== Small molecules identified in ocean samples from the California Current Ecosystem P2107 cruise ==

Environmental samples were collected at sea in the California Current Ecosystem, a productive upwelling region off the US west coast, during the P2107 research cruise. They were analysed by untargeted liquid chromatography–tandem mass spectrometry. Compounds were named by matching fragment spectra to reference libraries, so each identification is a library match, not a confirmed structure.

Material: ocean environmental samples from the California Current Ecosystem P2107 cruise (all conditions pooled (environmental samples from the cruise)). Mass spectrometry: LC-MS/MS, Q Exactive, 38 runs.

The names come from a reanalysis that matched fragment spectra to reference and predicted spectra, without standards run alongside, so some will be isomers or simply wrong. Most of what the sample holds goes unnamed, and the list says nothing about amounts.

• Loliolide  seen in 37 of 38 runs
• Dihydroactinidiolide  seen in 30 of 38 runs
• Coelenteramide  seen in 24 of 38 runs
• Domoic acid  seen in 5 of 38 runs
• Kynurenine  seen in 2 of 38 runs

Loliolide and dihydroactinidiolide, the most consistently detected compounds, are breakdown products of carotenoid pigments from algae and are common in seawater. Domoic acid is a neurotoxin produced by diatoms of the genus Pseudo-nitzschia, which bloom in this region. Coelenteramide is the spent product of coelenterazine-based bioluminescence, found in many marine plankton.